Pseudomonas aeruginosa ruvC (Crossover junction endodeoxyribonuclease RuvC)

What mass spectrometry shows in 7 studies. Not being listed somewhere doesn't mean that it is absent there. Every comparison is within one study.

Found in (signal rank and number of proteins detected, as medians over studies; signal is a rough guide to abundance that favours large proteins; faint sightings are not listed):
- cultured cells; rank 2400 of 3900 (5 studies, 910 to 2900)

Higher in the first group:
- 10 µM D3 vs DMSO — Pseudomonas aeruginosa PAO1 cells — 2.2-fold (n=4)

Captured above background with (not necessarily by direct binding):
- heme probe IW02 vs DMSO — probe-labelled, biotin-enriched proteins from Pseudomonas aeruginosa PAO1 cells — 2.4-fold (n=4)